Drosophila melanogaster Mocs3 (Adenylyltransferase and sulfurtransferase MOCS3)

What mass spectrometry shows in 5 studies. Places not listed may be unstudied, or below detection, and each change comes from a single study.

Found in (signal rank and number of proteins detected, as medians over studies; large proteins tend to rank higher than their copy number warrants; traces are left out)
preblastoderm embryo extract: #1500 of 2500 (1 study)
S2R+ cells: #2700 of 4200 (1 study)

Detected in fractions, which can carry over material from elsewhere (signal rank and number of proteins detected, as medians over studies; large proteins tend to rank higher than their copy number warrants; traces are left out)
L2-4 cells, cytoplasm: #970 of 3300 (1 study)

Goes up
dissected guts of adult male Drosophila melanogaster; P. entomophila infection (16 h) vs uninfected: 1.7-fold (n=5)
dissected guts of adult female Drosophila melanogaster; P. entomophila infection (16 h) vs uninfected: 1.6-fold (n=5)

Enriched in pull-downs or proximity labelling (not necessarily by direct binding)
anti-GFP pull-downs from ovaries of transgenic Drosophila melanogaster flies; Nanos-GFP pull-down vs GFP alone: quantified only in Nanos (n=3)